**PLEOSDRAFT_1070894 – 60S ribosomal protein L36, Pleurotus ostreatus**

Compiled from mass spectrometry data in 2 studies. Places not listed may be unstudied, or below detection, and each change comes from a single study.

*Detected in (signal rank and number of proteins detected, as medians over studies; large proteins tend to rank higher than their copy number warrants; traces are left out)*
- cultured cells  rank 22 of 3500 (2 studies, 18 to 25)

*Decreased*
- Pleurotus ostreatus mycelium grown in submerged culture | xylose only vs glucose only as carbon source | 2.5-fold (n=2)
- Pleurotus ostreatus mycelium grown in submerged culture | 70% glucose/30% xylose vs glucose only as carbon source | 1.6-fold (n=2)
- Pleurotus ostreatus mycelium grown in submerged culture | 30% glucose/70% xylose vs glucose only as carbon source | 2.4-fold (n=2)